== Combined IgE, IL-4 and IL-33 treatment versus untreated in cultured primary mouse mast cells [1-410 of 2054] ==

Cultured primary mouse mast cells were exposed to IgE, IL-4 and IL-33 together, or left untreated, and whole-cell proteins were compared. IgE occupies the high-affinity receptor FcεRI. IL-4 and IL-33 are type 2 cytokines that act through STAT6 and the ST2 receptor, respectively.

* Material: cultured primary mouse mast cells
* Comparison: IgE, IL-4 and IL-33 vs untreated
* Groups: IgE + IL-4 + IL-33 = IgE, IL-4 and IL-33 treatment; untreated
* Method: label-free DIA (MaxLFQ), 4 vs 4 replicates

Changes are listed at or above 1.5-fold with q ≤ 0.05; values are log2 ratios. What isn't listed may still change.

Of 6565 proteins tested, 1027 were higher and 1027 lower in “IgE + IL-4 + IL-33” than in “untreated”.

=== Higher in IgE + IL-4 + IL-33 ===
Symbol,Log2 ratio
Dap,+8.1
Steap3,+3.8
Igfbp5,+3.5
Lif,+3.2
Dok2,+3.2
Entpd1,+3.1
Ltc4s,+3.1
Cyba,+3.0
Ndfip1,+2.8
Calca,+2.7
Slc35a2,+2.7
Rps28,+2.6
Tmem127,+2.6
Tnfrsf26,+2.6
Ednra,+2.6
Ndfip2,+2.5
Akr1c12,+2.5
Laptm5,+2.4
Pcyox1l,+2.4
B2m,+2.4
Stmn2,+2.4
Slc16a6,+2.3
Gda,+2.3
Abca1,+2.3
Ehd1,+2.3
Rnf128,+2.2
Pld3,+2.2
Gng12,+2.2
Cst7,+2.1
Pls3,+2.1
Itm2c,+2.1
Lrp10,+2.1
Ctsc,+2.1
Tnfsf8,+2.1
Ctsg,+2.1
Fv4,+2.1
Fgfr1,+2.1
Il1rl1,+2.0
Mcpt1,+2.0
Serpinb9,+2.0
Fau,+2.0
Eif1a,+2.0
Cd69,+1.9
Abcg1,+1.9
Sla,+1.9
Tmem59,+1.9
Sf3b4,+1.9
Prss34,+1.9
Ptgs1,+1.9
Jak1,+1.9
Fcer1a,+1.8
Cd37,+1.8
Prnp,+1.8
Tanc2,+1.8
F2r,+1.8
Slc30a2,+1.8
Mt2,+1.8
Erg28,+1.8
Abracl,+1.8
Sh3bgrl3,+1.8
Bst2,+1.8
Snrpc,+1.7
Kidins220,+1.7
Itgb2,+1.7
Ms4a2,+1.7
Serinc1,+1.7
Relt,+1.7
Eif1ax,+1.7
Ppfibp2,+1.7
Ctse,+1.7
Crip1,+1.7
Susd3,+1.7
Gba1,+1.7
Milr1,+1.7
Selenom,+1.7
Spred1,+1.7
Lrp12,+1.7
Gna15,+1.6
Slc20a1,+1.6
Dgat1,+1.6
Pgm2l1,+1.6
Cd300a,+1.6
Rps11,+1.6
Fcer1g,+1.6
Sec11c,+1.6
Decr1,+1.6
Hrh4,+1.6
Lgals3bp,+1.6
Ero1a,+1.6
Cish,+1.6
Tnfrsf1b,+1.6
Ubash3a,+1.6
Adgrg1,+1.6
Ptgir,+1.6
Tspan4,+1.6
Cstb,+1.6
Tmem160,+1.6
Ufm1,+1.5
Cbx1,+1.5
Tspan31,+1.5
Reep5,+1.5
Ctsd,+1.5
Yif1b,+1.5
Cirbp,+1.5
Gpm6a,+1.5
Tgfbr2,+1.5
Yipf5,+1.5
Q32M26,+1.5
Lasp1,+1.5
Hmgcr,+1.5
Rpl27,+1.5
Slc26a2,+1.5
Arl6ip1,+1.5
Sil1,+1.5
Rpl38,+1.5
Erp44,+1.5
Plxdc2,+1.5
Gcsam,+1.5
Klk8,+1.4
Itm2b,+1.4
Pgrmc1,+1.4
Srp19,+1.4
Atg5,+1.4
Ier3ip1,+1.4
Atp13a3,+1.4
Eef1a2,+1.4
Rpl24,+1.4
Dhps,+1.4
Oas1a,+1.4
Slc7a8,+1.4
A930007A09Rik,+1.4
Sqstm1,+1.4
P10404,+1.4
Batf,+1.4
Slc30a1,+1.4
Adcy7,+1.4
Ube2t,+1.4
Surf4,+1.4
Rpl35a,+1.4
Itga2b,+1.4
Tnfaip8,+1.4
Pcbd1,+1.4
Slc33a1,+1.4
Yipf6,+1.4
Idh1,+1.4
Prorsd1,+1.4
Elovl1,+1.4
Dad1,+1.4
Gabarapl2,+1.4
Eif1,+1.3
Tom1l1,+1.3
Slc18a2,+1.3
Ppia,+1.3
Cyp4f14,+1.3
Ctsz,+1.3
Ddt,+1.3
Acot13,+1.3
Akr1c13,+1.3
Kit,+1.3
Tmem248,+1.3
Pdlim5,+1.3
Glipr1,+1.3
Slc25a1,+1.3
Ugcg,+1.3

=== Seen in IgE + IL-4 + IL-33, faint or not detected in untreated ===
Gene,Replicates detected
Glipr2,4/4
Nox1,4/4
Yipf1,4/4
Il10ra,4/4
Tnfrsf9,4/4
Rab3b,4/4
Firrm,4/4
Gabarap,4/4
Slc39a4,4/4
Spink2,4/4
Pcdhga4,4/4
Ifnar1,4/4
Rrad,4/4
Palld,4/4
Susd2,4/4
Slc6a12,4/4
Rnf24,4/4
Clcn3,4/4
Med19,4/4
Il6st,4/4
Tmem233,4/4
Myorg,4/4
Il4,4/4
Socs2,4/4
Marcks,4/4
Prex1,4/4
Slc43a2,4/4
Lto1,4/4
Q91WE4,4/4
Ptges3l,4/4
Socs1,4/4
Agpat4,4/4
Fam110b,4/4
Sntb1,4/4
Gpx3,4/4
Xpr1,4/4
Slc9a7,4/4
Csad,4/4
Zdhhc9,4/4
Mfsd14b,4/4
Atp8b4,4/4
Tbl3,4/4
Sh2b3,4/4
Tmem237,4/4
Klhl6,4/4
Chac2,4/4
Wbp1l,4/4

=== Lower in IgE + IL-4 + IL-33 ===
Gene,Log2 ratio
Meltf,-3.0
Camk2d,-2.9
Cep120,-2.8
Kif20a,-2.7
Cntn4,-2.5
Abcd4,-2.5
Ska3,-2.4
Plxnb3,-2.4
Mrpl2,-2.4
C2cd3,-2.3
Spry2,-2.3
Cenpx,-2.3
Ndc80,-2.2
Cit,-2.2
Krba1,-2.2
Efnb2,-2.1
Gxylt1,-2.1
Ncapd3,-2.1
Rexo1,-2.0
Gnl3l,-2.0
Adat3,-2.0
Haghl,-2.0
Kif21b,-2.0
Arhgef11,-2.0
Orc4,-2.0
Msl3,-1.9
Psrc1,-1.9
Taf5,-1.9
Bank1,-1.9
Stag1,-1.9
Syne2,-1.9
Pwwp3a,-1.8
Mis12,-1.8
Tbc1d10c,-1.8
Fes,-1.8
Sorbs2,-1.8
Znf467,-1.8
Unc13b,-1.8
Kif11,-1.8
Fbrs,-1.8
Fuca1,-1.8
Pdcd7,-1.8
Sirt3,-1.8
Obi1,-1.8
Rxrb,-1.8
Mtrf1l,-1.8
Tent2,-1.8
Mapkbp1,-1.7
Zfhx3,-1.7
Kif20b,-1.7
N4bp2l2,-1.7
Dmd,-1.7
Dqx1,-1.7
Zmynd11,-1.7
Tcp11l2,-1.7
Kif22,-1.7
Anln,-1.7
Ccsap,-1.7
Dsn1,-1.7
4930572O03Rik,-1.7
L2hgdh,-1.7
Nadk2,-1.7
Usp42,-1.7
Utp3,-1.7
Znf143,-1.7
Knl1,-1.7
Csf1,-1.6
Pibf1,-1.6
Tars3,-1.6
Zc3h3,-1.6
Mrps5,-1.6
Dhx35,-1.6
H2ac21,-1.6
Crocc,-1.6
Smad1,-1.6
Brpf1,-1.6
Cenpq,-1.6
Tma16,-1.6
Cdca5,-1.6
Resf1,-1.6
Imp3,-1.6
Ncapg2,-1.6
Tpx2,-1.6
Hjurp,-1.6
Pabir2,-1.6
Kdm3a,-1.6
Gfi1,-1.6
Smc5,-1.6
Ddx51,-1.6
Gmfg,-1.6
Talpid3,-1.6
Cbx4,-1.6
Kansl3,-1.6
Ttc14,-1.6
Kalrn,-1.5
Sun2,-1.5
Rad51ap1,-1.5
Kif15,-1.5
Brms1,-1.5
Gtf2h2,-1.5
Tnfaip8l2,-1.5
Racgap1,-1.5
Fam111a,-1.5
Prc1,-1.5
Top2a,-1.5
Slx4ip,-1.5
Spin1,-1.5
Cdyl,-1.5
Vsig10l,-1.5
Cep44,-1.5
Ino80d,-1.5
Tmcc3,-1.5
Pcp4l1,-1.5
Prdm10,-1.5
Kif4,-1.5
Incenp,-1.5
Erg,-1.5
Kif2c,-1.5
Ccp110,-1.5
Pimreg,-1.5
Cbll1,-1.5
Emsy,-1.5
Trim47,-1.5
Cars2,-1.5
Nsmce3,-1.4
Pik3ip1,-1.4
Kat2b,-1.4
Rif1,-1.4
Heatr5a,-1.4
Irag1,-1.4
Gtse1,-1.4
Orc2,-1.4
Osbpl3,-1.4
Rpp40,-1.4
Pmf1,-1.4
Cntrob,-1.4
Myl4,-1.4
Atm,-1.4
Setdb1,-1.4
Pask,-1.4
Rpl7l1,-1.4
Cip2a,-1.4
Hmmr,-1.4
Sin3b,-1.4
Kifc5b,-1.4
Nynrin,-1.4
Atad5,-1.4
Arnt,-1.4
Samd4b,-1.4
Ybx3,-1.4
Znf414,-1.4
Smarcal1,-1.4
Timeless,-1.4
Spryd4,-1.4
Phf12,-1.4
Zfp280d,-1.4
Tango6,-1.4
Mpg,-1.4
Atad2,-1.4
Nsl1,-1.3
Igf2,-1.3
Bbc3,-1.3
H1-3,-1.3
Kat6a,-1.3

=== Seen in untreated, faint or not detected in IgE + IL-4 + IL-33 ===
Gene name,Replicates detected
Brf1,4/4
Usp48,4/4
Sfi1,4/4
Golt1b,4/4
Dsp,4/4
Itga2,4/4
Zbtb33,4/4
Apoe,4/4
Bcar3,4/4
Fbxo42,4/4
Chtf18,4/4
Col5a3,4/4
Pole,4/4
Pinx1,4/4
Ttk,4/4
Spag5,4/4
Zbed3,4/4
Thap4,4/4
Ect2,4/4
Rpusd1,4/4
Mcrs1,4/4
Tasor2,4/4
Ckap4,4/4
Thumpd2,4/4
Snx16,4/4
Chad,4/4
Ngfr,4/4
Kifc1,4/4
Rbl1,4/4
Osmr,4/4
E2f8,4/4
Znf131,4/4
Adss1,4/4
Vps54,4/4
Cep68,4/4

Leukotriene C4 synthase, Cyba and cystatin F rise together with the IL-4-responsive proteins Steap3, Igfbp5, Lif and Dok2. Kinetochore and mitotic proteins fall, including Ndc80, Ska3, Kif20a, Cenpx, Ncapd3 and citron kinase, which is consistent with fewer dividing cells.